== Aldo_ket_red domain-containing protein (A0A0D9RAG5), Chlorocebus sabaeus ==

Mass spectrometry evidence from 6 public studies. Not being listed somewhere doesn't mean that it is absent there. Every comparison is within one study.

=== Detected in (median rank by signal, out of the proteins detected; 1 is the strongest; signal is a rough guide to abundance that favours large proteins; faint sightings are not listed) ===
- Vero E6 cells (Chlorocebus sabaeus with Severe acute respiratory syndrome coronavirus 2) — #180 of 1600 (5 studies, 29 to 1600)
- COS-7 cells — #1700 of 7900 (1 study)
- Vero E6 cells — #1900 of 6100 (1 study)